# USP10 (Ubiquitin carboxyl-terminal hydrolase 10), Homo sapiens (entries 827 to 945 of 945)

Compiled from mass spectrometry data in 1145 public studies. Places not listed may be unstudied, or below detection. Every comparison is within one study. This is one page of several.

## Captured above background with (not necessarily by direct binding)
anti-His pull-downs from human A549 lung carcinoma cells transfected with GFP-His-tagged constructs; NCAP-GFP-His pull-down vs GFP-His alone, both after 100 µM arsenite for 1 h: 2.3x (n=3)
anti-HA pull-downs of lysate from human BT549 breast cancer cells; HA-Ub-PA probe pull-down vs no-probe control: 18x (n=2)
anti-HA pull-downs of lysate from human BT549 breast cancer cells; HA-Ub-VME probe pull-down vs no-probe control: 68x (n=2)
streptavidin pull-downs of biotinylated proteins from human cells expressing APEX constructs; APEX-KCNK3 pull-down vs YFP or empty-vector control: 7.3x (n=3)
streptavidin bead pull-downs from lysates of differentiated human KM571 muscle cells; LNA phosphorothioate SSO pull-down vs beads alone: quantified only in LNA SSO (n=3)
streptavidin bead pull-downs from lysates of differentiated human KM571 muscle cells; 2'MOE phosphorothioate SSO pull-down vs beads alone: quantified only in 2'MOE SSO (n=3)
streptavidin bead pull-downs from lysates of differentiated human KM571 muscle cells; tcDNA phosphorothioate SSO pull-down vs beads alone: quantified only in tcDNA SSO (n=3)
streptavidin bead pull-downs from lysates of differentiated human KM571 muscle cells; tcDNA TSB-C1 pull-down vs beads alone: quantified only in tcDNA TSB-C1 (n=3)
streptavidin bead pull-downs from lysates of differentiated human KM571 muscle cells; tcDNA TSB-T3 pull-down vs beads alone: quantified only in tcDNA TSB-T3 (n=3)
streptavidin pull-downs of biotinylated proteins from human Flp-In T-REx 293 cells expressing FLAG-TurboID constructs; FLAG-TurboID-UPF1 vs FLAG-TurboID alone, in SMG7 knockout cells: quantified only in UPF1 SMG7 KO (n=3)
tagged-bait pull-downs from human Flp-In T-REx 293 cells; ADAR1 p110 EAA mutant bait vs GFP control bait, no interferon: quantified only in p110 EAA untreated (n=3)
tagged-bait pull-downs from human Flp-In T-REx 293 cells; ADAR1 p150 EAA mutant bait vs GFP control bait, no interferon: quantified only in p150 EAA untreated (n=3)
lncRNA RAP-MS pull-downs from human foreskin fibroblasts lytically infected with HCMV Toledo; RNA1.2 sense probe vs antisense probe: quantified only in RNA1.2 sense (n=2)
lncRNA RAP-MS pull-downs from human foreskin fibroblasts lytically infected with HCMV Toledo; RNA4.9 sense probe vs antisense probe: quantified only in RNA4.9 sense (n=2)
immunoprecipitates from DSP-crosslinked human HCT116 cells; anti-Protrudin immunoprecipitation vs no-antibody control: 2.7x (n=3)
streptavidin pull-downs of biotinylated proteins from human HEK293 Flp-In T-REx cells carrying BirA*-FLAG-HDLBP; BirA*-FLAG-HDLBP induced (doxycycline) vs uninduced, both with biotin: 5.7x (n=2)
StrepTactin pull-downs from human HEK293 Flp-In T-REx cells; G73,74A FUBI-eS30-StHA pull-down vs HASt-GFP pull-down: quantified only in G73,74A mutant (n=3)
StrepTactin pull-downs from human HEK293 Flp-In T-REx cells; G74V FUBI-eS30-StHA pull-down vs HASt-GFP pull-down: quantified only in G74V mutant (n=3)
streptavidin pull-downs of biotinylated proteins from human HEK293 Flp-In T-REx cells expressing FLAG-TurboID constructs; RNPS1 RRM-TurboID vs NLS-TurboID control: quantified only in RNPS1 RRM (n=4)
streptavidin pull-downs of APEX-ABCC4 proximity labeling in ABCC4-knockout HEK293 cells; APEX-ABCC4 vs knockout cells without APEX construct, DMSO-treated: quantified only in ABCC4 DMSO (n=2)
streptavidin pull-downs of biotinylated proteins from human HEK293 Flp-In cells expressing TurboID-RNF10 vs streptavidin pull-downs of biotinylated proteins from human HEK293 Flp-In cells expressing TurboID-eGFP; TurboID-RNF10 (24 h) pull-down vs TurboID-eGFP (6 h induction) pull-down: 3.1x (n=3)
anti-GFP co-IPs from human HEK293T cells expressing eGFP-tagged proteins; wild-type eGFP-FUS co-IP vs FLAG-eGFP control co-IP: quantified only in WT FUS (n=3)
anti-GFP co-IPs from human HEK293T cells expressing eGFP-tagged proteins; P525L eGFP-FUS co-IP vs FLAG-eGFP control co-IP: quantified only in P525L FUS (n=3)
immunoprecipitates from Dicer-knockout HEK293T cells stably expressing FLAG-HA-tagged human DICER; anti-HA DICER IP vs anti-MYC control IP, both mock-infected: 15x (n=3, technical repeats)
human 293T cells; organic solvent extraction of cross-linked nucleic acid-protein complexes vs total cell lysate: 3.7x (n=3)
StrepII pull-downs from human HEK293T cells; StrepII-GIGYF2 pull-down vs mock transfection beads: 3.3x (n=3)
StrepII pull-downs from human HEK293T cells; StrepII-GIGYF2 pull-down with RNase A vs mock transfection beads: 7.7x (n=3)
StrepII pull-downs from human HEK293T cells; StrepII-GIGYF2 pull-down from spliceostatin A-treated cells vs mock transfection beads: 2.6x (n=3)
human 293T cells expressing APEX2 alone or APEX2-tagged ER exit site components; APEX2-SEC12 vs APEX2 alone, in TECPR2 mutant cells: quantified only in MUT SEC12 (n=4)
human 293T cells expressing APEX2 alone or APEX2-tagged ER exit site components; APEX2-SEC13 vs APEX2 alone, in TECPR2 mutant cells: quantified only in MUT SEC13 (n=4)
human 293T cells expressing APEX2 alone or APEX2-tagged ER exit site components; APEX2-SEC16A vs APEX2 alone, in TECPR2 mutant cells: quantified only in MUT SEC16A (n=4)
human 293T cells expressing APEX2 alone or APEX2-tagged ER exit site components; APEX2-SEC23A vs APEX2 alone, in TECPR2 mutant cells: quantified only in MUT SEC23A (n=4); this study has 3 more such comparisons
streptavidin pull-downs of biotinylated proteins from human HEK293T cells; APEX2-HspB2 with equimolar HspB3 vs APEX2-NLS control: 2.8x (n=2)
streptavidin pull-downs of APEX2-labelled proteins from human HEK293T cells expressing APEX2 fusion constructs; wild-type ZFP36L1-APEX2 pull-down vs GFP-APEX2 control: 2.1x (n=3)
Strep-Tactin pull-downs from human HEK293T cells; AKAP2 pull-down vs empty vector pull-down: quantified only in AKAP2 bait (n=3)
anti-FLAG pull-downs from human HEK293T cells; Flag-YTHDC1 pull-down vs empty vector pull-down: 5x (n=3)
anti-EVI1 RIME pull-downs from human HNT34 cells; EVI1 pull-down vs IgG control: quantified only in EVI1 pull-down (n=2)
anti-HA pull-downs from human Huh7.5 hepatoma cells; HA-tagged IGF2BP2 pull-down vs empty-vector control pull-down, mock-infected: quantified only in IGF2BP2 mock (n=5)
RIME pull-downs from human MCF7 cells; anti-ER pull-down vs rabbit IgG, both Nutlin-treated: 3x (n=4)
TNF receptor complexes pulled down with TNF from human melanoma cells; biotinylated TNF pulldown vs unlabeled TNF control: 2.4x (n=3)
immunoprecipitates from oocyte-like cells differentiated from human H9 embryonic stem cells with BMP4 and BOLL overexpression; anti-BOLL pull-down vs IgG control pull-down: 8.3x (n=2)
RNA-binding protein eRIC pull-downs from cultured patient-derived human osteosarcoma cells; UV crosslinked vs non-crosslinked: 3.4x (n=8)
streptavidin pull-downs from human SH-SY5Y cells stably expressing myc-APEX2-CCNF; APEX2-CCNF biotinylation with biotin-phenol vs without biotin-phenol: 16x (n=3)
anti-HA pull-downs from human SH-SY5Y neuroblastoma cell lysates; HA-Ub-PA probe pull-down vs no-probe control: 27x (n=2)
anti-FOSL1 immunoprecipitates from in vitro differentiated human Th17 cells derived from umbilical cord blood naive CD4+ T cells; FOSL1 pull-down vs control IgG: quantified only in FOSL1 IP (n=3)
pull-downs from human TREx-BCBL1-RTA B cell lymphoma cells latently infected with KSHV; anti-SFPQ pull-down vs IgG pull-down, latent cells: 4.1x (n=2)
streptavidin pull-downs of APEX-biotinylated proteins from tetracycline-induced human U2OS cells under sodium arsenate stress; G3BP1-APEX vs NES-APEX pull-down, both with DMSO and arsenate stress: 3.7x (n=3)
streptavidin pull-downs of APEX-biotinylated proteins from tetracycline-induced human U2OS cells under sodium arsenate stress; G3BP1-APEX vs NES-APEX pull-down, both with QUMA-1 and arsenate stress: 3.8x (n=4)
anti-EVI1 RIME pull-downs from human UCSD/AML1 cells; EVI1 pull-down vs IgG control: quantified only in EVI1 pull-down (n=2)

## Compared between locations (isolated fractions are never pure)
Homo sapiens; embryonal carcinoma cells vs foreskin fibroblasts: quantified only in EC cells (n=3)
Homo sapiens A549 cells; late vs early endosomes, infected without amphotericin B: 1.9x lower (n=3)
Homo sapiens CD4+ T cells; nucleus vs cytosol, resting cells: 1.8x lower (n=3)
Homo sapiens CD4+ T cells; membrane/organelle fraction vs cytosol, resting cells: 1.6x lower (n=3)
cortical brain tissue of healthy adult humans; isolated cerebral vessels vs bulk cortical tissue: 2.6x lower (n=4)
Homo sapiens cultured cells; nucleus vs cytoplasm in mock-infected cells: 2.5x higher (n=4)
conditioned medium of human DiFi colorectal cancer cells; supermeres vs extracellular vesicle pellet, 2D culture: quantified only in EV pellet 2D (n=3)
Homo sapiens; embryonic stem cells vs foreskin fibroblasts: quantified only in hESCs (n=3)
Homo sapiens; fibroblasts vs iPSCs: 1.4x lower (n=3)
Homo sapiens; foreskin fibroblasts vs HS980 embryonic stem cells: 1.3x lower (n=3)
Homo sapiens foreskin fibroblasts; nuclear vs cytoplasmic fraction, mock-infected: 5.2x lower (n=3)
Homo sapiens; immortalized HCMEC/D3 cells vs primary HBMVEC: 1.7x higher (n=3)
Homo sapiens HEK293F cells; nuclear fraction vs cytoplasmic fraction: 3.9x lower (n=4)
human HEK293T cells expressing cleavable epitope-tagged REEP5; microsomes vs cell lysate: 1.7x lower (n=3)
human HEK293T cells expressing cleavable epitope-tagged SEC61b; microsomes vs cell lysate: 1.5x lower (n=3)
Homo sapiens; Huh-7 Lunet hepatoma cells vs HEK293 cells: 1.7x lower (n=4)
Homo sapiens iPSC-derived cortical neurons; neurites vs somata, wild-type ZNF804A: 1.5x lower (n=5)
extracellular vesicles from human MDA-MB-231 breast cancer cells; MoVes vs small EVs: 1.9x lower (n=3)
human neural stem cells; nucleus vs whole cell input: 1.6x lower (n=4)
human neural stem cells; nucleus vs cytosol: 1.9x lower (n=4)
Homo sapiens; stroma vs tumor epithelium: 1.6x lower (n=15)
Homo sapiens trophectoderm stem cells; extracellular vesicles vs whole cell lysate: 1.9x lower (n=6)

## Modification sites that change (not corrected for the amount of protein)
S211 phosphorylation (Q14694): human cardiac myocytes (HCM) in culture; 10% serum (10 min) vs untreated: 1.7x lower (n=4)
S211 phosphorylation (Q14694): human OVCAR5 ovarian cancer cells; cisplatin for 24 h vs untreated, V5-CT45 cells: 4.4x higher (n=4)
S211 phosphorylation (Q14694): human retinal pigment epithelial cells; okadaic acid vs untreated: 1.5x higher (n=3)
S211 phosphorylation (Q14694): human RPE-1 retinal pigment epithelial cells; DYRK1A(WT)-SFB overexpression vs parental: 1.5x higher (n=4)
S211 phosphorylation (Q14694): human RPE-1 retinal pigment epithelial cells; kinase-dead DYRK1A(K188R)-SFB vs wild-type DYRK1A-SFB overexpression: 1.6x lower (n=4)
S226 phosphorylation (Q14694): human BT-474 cells; 10% serum (10 min) vs untreated: 12x higher (n=4)
S226 phosphorylation (Q14694): human DLD-1 cells; 10% serum (10 min) vs untreated: 12x higher (n=4)
S226 phosphorylation (Q14694): human MIA PaCa-2 cells; 10% serum (10 min) vs untreated: 1.9x higher (n=4)
S226 phosphorylation (Q14694): human retinal pigment epithelial cells; okadaic acid vs untreated: 3.2x higher (n=3)
S226 phosphorylation (Q14694): human WM239a melanoma cells stably expressing BRAF V600E; trametinib (1 µM, 2 h) vs DMSO: 6.7x lower (n=4)
S365 phosphorylation (Q14694): human cardiac myocytes (HCM) in culture; 10% serum (10 min) vs untreated: 1.5x lower (n=4)
S365 phosphorylation (Q14694): human NCI-H358 lung cancer cells; MRTX1257 (72 h) vs DMSO: 2x lower (n=4)
S365 phosphorylation (Q14694): human Jurkat T cells; activation for 6 h vs unstimulated: 2.2x lower (n=3)
S365 phosphorylation (Q14694): human OVCAR5 ovarian cancer cells; cisplatin for 24 h vs untreated, V5 control cells: 1.8x lower (n=4)
S365 phosphorylation (Q14694): human retinal pigment epithelial cells; okadaic acid vs untreated: 1.5x lower (n=3)
S365 phosphorylation (Q14694): differentiated human SGBS adipocytes at day 12; 2 µM rosiglitazone vs solvent control: quantified only in rosiglitazone (n=4)
S370 phosphorylation (Q14694): human BL-2 Burkitt lymphoma cells; 30 min anti-IgM stimulation vs unstimulated, both with DMSO solvent: 1.6x higher (n=2)
S370 phosphorylation (Q14694): human ML-1 cells; 10% serum (10 min) vs untreated: 1.8x lower (n=4)
S370 phosphorylation (Q14694): human retinal pigment epithelial cells; USP7 inhibitor (2 h) vs untreated: 2x higher (n=3)
S370 phosphorylation (Q14694): human retinal pigment epithelial cells; USP7 inhibitor (4 h) vs untreated: 2.5x higher (n=2)
S370 phosphorylation (Q14694): human retinal pigment epithelial cells; okadaic acid vs untreated: 2.7x higher (n=3)
S370 phosphorylation (Q14694): human SW-480 colorectal adenocarcinoma cells; LB-100 (4 µM, 12 h) vs untreated: 1.8x higher (n=4)
S5 phosphorylation (Q14694): human HepG2 cells; 10% serum (10 min) vs untreated: 11x lower (n=4)
S514 phosphorylation (Q14694): human PANC-1 pancreatic carcinoma cells; vvDD-IL2 vaccinia virus infection vs mock: 5.1x higher (n=4)
S547 phosphorylation (Q14694): human BT20 breast cancer cells; FGF7 (8 min) vs untreated: 15x lower (n=2)
S547 phosphorylation (Q14694): human NCI-H358 lung cancer cells; MRTX1257 (72 h) vs DMSO: 2x lower (n=4)
S547 phosphorylation (Q14694): human SW837 colorectal cancer cells; MRTX1257 (72 h) vs DMSO: 2.1x lower (n=4)
S549 phosphorylation (Q14694): human PANC-1 pancreatic carcinoma cells; vvDD-IL2 vaccinia virus infection vs mock: 3.7x higher (n=4)
S556 phosphorylation (Q14694): human PANC-1 pancreatic carcinoma cells; vvDD-IL2 vaccinia virus infection vs mock: 3.2x higher (n=4)
S563 phosphorylation (Q14694): mononuclear cells from acute myeloid leukemia patient blood, snap-frozen; overnight delay vs direct processing, both snap-frozen: quantified only in overnight, snap-frozen (n=2)
S563 phosphorylation (Q14694): human PANC-1 pancreatic carcinoma cells; vvDD-IL2 vaccinia virus infection vs mock: 1.8x higher (n=4)
S576 phosphorylation (Q14694): human retinal pigment epithelial cells; okadaic acid vs untreated: 1.4x lower (n=3)
S576 phosphorylation (Q14694): human RPE-1 retinal pigment epithelial cells; kinase-dead DYRK1A(K188R)-SFB vs wild-type DYRK1A-SFB overexpression: 1.3x lower (n=4)
S576 phosphorylation (Q14694): differentiated human SGBS adipocytes at day 12 vs human SGBS preadipocytes; differentiated adipocytes (solvent) vs preadipocytes: 1.5x lower (n=4)
S718 phosphorylation (Q14694): human NCI-H358 lung cancer cells; MRTX1257 (72 h) vs DMSO: 1.8x lower (n=4)
S718 phosphorylation (Q14694): human RPE1 epithelial cells; DYRK1B-SFB overexpression (doxycycline, 36 h) vs DYRK1B control line: 1.5x lower (n=2)
S718 phosphorylation (Q14694): human RPE-1 retinal pigment epithelial cells; DYRK1A(WT)-SFB overexpression vs parental: 1.8x lower (n=4)
S718 phosphorylation (Q14694): human RPE-1 retinal pigment epithelial cells; kinase-dead DYRK1A(K188R)-SFB vs wild-type DYRK1A-SFB overexpression: 1.8x higher (n=4)
T100 phosphorylation (Q14694): human OVCAR5 ovarian cancer cells; cisplatin for 24 h vs untreated, V5-CT45 cells: 2.5x lower (n=4)
T100 phosphorylation (Q14694): human PANC-1 pancreatic carcinoma cells; vvDD-IL2 vaccinia virus infection vs mock: 1.9x lower (n=4)
T100 phosphorylation (Q14694): human SW837 colorectal cancer cells; MRTX1257 (24 h) vs DMSO: 1.3x lower (n=4)
T208 phosphorylation (Q14694): differentiated human SGBS adipocytes at day 12; 2 µM rosiglitazone vs solvent control: 1.8x higher (n=4)
T208 phosphorylation (Q14694): differentiated human SGBS adipocytes at day 12 vs human SGBS preadipocytes; differentiated adipocytes (solvent) vs preadipocytes: 2x lower (n=4)
T263 phosphorylation (Q14694): human ML-1 cells; 10% serum (10 min) vs untreated: 11x lower (n=4)
T263 phosphorylation (Q14694): human retinal pigment epithelial cells; okadaic acid vs untreated: 4.1x higher (n=3)
Y364 phosphorylation (Q14694): human MIA PaCa-2 cells; 10% serum (10 min) vs untreated: 15x higher (n=4)
Y77 phosphorylation (Q14694): human HaCaT cells; 10% serum (10 min) vs untreated: 2.6x higher (n=4)
Y77 phosphorylation (Q14694): human SH-SY5Y neuroblastoma cells, serum-starved for 4 h; 1Ins analog (10 nM, 15 min) vs unstimulated: 2.1x higher (n=6)